**Zymomonas mobilis ZMO1909, DUF177 domain-containing protein**

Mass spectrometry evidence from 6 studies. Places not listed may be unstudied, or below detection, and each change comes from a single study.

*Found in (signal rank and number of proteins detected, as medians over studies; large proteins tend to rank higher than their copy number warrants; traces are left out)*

cultured cells; rank 580 of 1500 (6 studies, 420 to 920)

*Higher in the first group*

0.15 M isobutanol vs untreated minimal medium [Zymomonas mobilis ZM4 cultures grown anaerobically]: 1.7x (n=4)

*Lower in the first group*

aerobic vs anaerobic growth, rich medium, stationary phase [Zymomonas mobilis ZM4 cells grown in rich medium with glucose]: 1.8x (n=3)